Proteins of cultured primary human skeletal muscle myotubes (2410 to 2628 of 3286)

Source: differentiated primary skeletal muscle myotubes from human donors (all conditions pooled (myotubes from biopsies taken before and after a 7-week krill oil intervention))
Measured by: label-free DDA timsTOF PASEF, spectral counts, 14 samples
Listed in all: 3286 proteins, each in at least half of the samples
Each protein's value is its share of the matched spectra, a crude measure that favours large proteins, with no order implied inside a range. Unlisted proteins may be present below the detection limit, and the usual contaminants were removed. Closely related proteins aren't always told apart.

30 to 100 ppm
AAR2 [Q9Y312]
ABHD16A [O95870]
ACOX3 [O15254]
ACSF3 [Q4G176]
ADSL [P30566]
AKT1S1 [Q96B36]
AMDHD2 [Q9Y303]
AP1S1 [P61966]
APOE [P02649]
APOL2 [Q9BQE5]
APP [P05067]
ARHGEF12 [Q9NZN5]
ARIH1 [Q9Y4X5]
ARMC6 [Q6NXE6]
BABAM2 [Q9NXR7]
BCKDHA [P12694]
BLMH [Q13867]
BORCS5 [Q969J3]
BPHL [Q86WA6]
BUD31 [P41223]
BZW2 [Q9Y6E2]
C1GALT1 [Q9NS00]
C1orf198 [Q9H425]
CASK [O14936]
CAV2 [P51636]
CD99 [P14209]
CELF1 [Q92879]
CHCHD6 [Q9BRQ6]
CLCC1 [Q96S66]
CNPY4 [Q8N129]
COG4 [Q9H9E3]
COMMD7 [Q86VX2]
COX20 [Q5RI15]
COX6C [P09669]
CPS1 [P31327]
CRELD1 [Q96HD1]
CUL1 [Q13616]
CYCS [P99999]
DCTN5 [Q9BTE1]
DCUN1D3 [Q8IWE4]
DDX27 [Q96GQ7]
DNMBP [Q6XZF7]
DPY19L1 [Q2PZI1]
DRG2 [P55039]
DTYMK [P23919]
EDF1 [O60869]
EML2 [O95834]
ENSA [O43768]
EPDR1 [Q9UM22]
EXOC3 [O60645]
EXOSC4 [Q9NPD3]
FAF1 [Q9UNN5]
FAH [P16930]
FAM210A [Q96ND0]
FBXO30 [Q8TB52]
FTO [Q9C0B1]
GBP2 [P32456]
GCSH [P23434]
GET4 [Q7L5D6]
GLT8D1 [Q68CQ7]
GNAI1 [P63096]
GPNMB [Q14956]
GPRC5A [Q8NFJ5]
GPX7 [Q96SL4]
HPCAL1 [P37235]
HSBP1 [O75506]
HSPA14 [Q0VDF9]
HSPB2 [Q16082]
IDI1 [Q13907]
ISOC1 [Q96CN7]
ITGA1 [P56199]
LAMP1 [P11279]
LIN7A [O14910]
LPCAT3 [Q6P1A2]
LUC7L2 [Q9Y383]
LYPLAL1 [Q5VWZ2]
MAP2K4 [P45985]
MAPKAPK2 [P49137]
MBLAC2 [Q68D91]
MFSD10 [Q14728]
MICU1 [Q9BPX6]
MMGT1 [Q8N4V1]
MOB1B/MOB1A [Q7L9L4]
MRPL14 [Q6P1L8]
MRPL24 [Q96A35]
MRPL4 [Q9BYD3]
MRPS22 [P82650]
MRRF [Q96E11]
MTHFD2 [P13995]
MTIF2 [P46199]
MVD [P53602]
MVK [Q03426]
MYD88 [Q99836]
MYL4 [P12829]
NAA10 [P41227]
NDUFA11 [Q86Y39]
NDUFA7 [O95182]
NDUFB4 [O95168]
NDUFB9 [Q9Y6M9]
NMD3 [Q96D46]
NOL9 [Q5SY16]
NT5DC1 [Q5TFE4]
NUDCD1 [Q96RS6]
NUDT2 [P50583]
NUMB [P49757]
NUP153 [P49790]
OGFR [Q9NZT2]
PCBP3 [P57721]
PDS5A [Q29RF7]
PEAK1 [Q9H792]
PGRMC2 [O15173]
PHLDB2 [Q86SQ0]
PIGK [Q92643]
PIK3R1 [P27986]
PIN1 [Q13526]
PLEKHF1 [Q96S99]
PLSCR3 [Q9NRY6]
POGLUT1 [Q8NBL1]
POLR2B [P30876]
PPM1A [P35813]
PPM1G [O15355]
PPP2R5E [Q16537]
PPP3CA [Q08209]
PPP6R3 [Q5H9R7]
PREPL [Q4J6C6]
PRRX1 [P54821]
PSMG3 [Q9BT73]
PWP1 [Q13610]
PWP2 [Q15269]
RAB13 [P51153]
RAB2B [Q8WUD1]
RABEP2 [Q9H5N1]
RBM12 [Q9NTZ6]
RBMX [P38159]
RINT1 [Q6NUQ1]
RIPOR1 [Q6ZS17]
RMDN1 [Q96DB5]
RMDN3 [Q96TC7]
RNPS1 [Q15287]
RPL26 [P61254]
RPP30 [P78346]
RPRD1B [Q9NQG5]
RPS10 [P46783]
RPS18 [P62269]
RUFY3 [Q7L099]
SART1 [O43290]
SBF1 [O95248]
SCRIB [Q14160]
SDR39U1 [Q9NRG7]
SEC62 [Q99442]
SELENOM [Q8WWX9]
SETD3 [Q86TU7]
SF3B5 [Q9BWJ5]
SFRP4 [Q6FHJ7]
SGCD [Q92629]
SH3BP4 [Q9P0V3]
SIGMAR1 [Q99720]
SLC27A4 [Q6P1M0]
SLC30A1 [Q9Y6M5]
SLC30A7 [Q8NEW0]
SLC38A10 [Q9HBR0]
SLC38A7 [Q9NVC3]
SLC39A14 [Q15043]
SLTM [Q9NWH9]
SMARCE1 [Q969G3]
SNX33 [Q8WV41]
SPNS1 [Q9H2V7]
SPTLC2 [O15270]
SQLE [Q14534]
SREK1 [Q8WXA9]
SRSF10 [O75494]
SRSF4 [Q08170]
STIM1 [Q13586]
STMN1 [P16949]
STRIP1 [Q5VSL9]
SUPT5H [O00267]
SUPV3L1 [Q8IYB8]
SYPL1 [Q16563]
TACC1 [O75410]
TBC1D24 [Q9ULP9]
TGFBR2 [P37173]
THBS2 [P35442]
THRAP3 [Q9Y2W1]
TM9SF3 [Q9HD45]
TMEM126A [Q9H061]
TMEM205 [Q6UW68]
TMX1 [Q9H3N1]
TOMM6 [Q96B49]
TPRG1L [Q5T0D9]
TRA2B [P62995]
TRADD [Q15628]
TRAPPC3 [O43617]
TRAPPC8 [Q9Y2L5]
TRIM22 [Q8IYM9]
TRIM56 [Q9BRZ2]
TRIO [O75962]
TRIP11 [Q15643]
UBA5 [Q9GZZ9]
UBE2V1 [Q13404]
UBE2Z [Q9H832]
UBE3A [Q05086]
UBE4B [O95155]
UPF2 [Q9HAU5]
UQCC1 [Q9NVA1]
UQCRQ [O14949]
UTP15 [Q8TED0]
VBP1 [P61758]
VIPAS39 [Q9H9C1]
VPS37B [Q9H9H4]
VWA5A [O00534]
WASH3P [C4AMC7]
WASHC3 [Q9Y3C0]
WDR36 [Q8NI36]
WFS1 [O76024]
XPO5 [Q9HAV4]
YLPM1 [P49750]
YTHDF2 [Q9Y5A9]
YTHDF3 [Q7Z739]
ZMPSTE24 [O75844]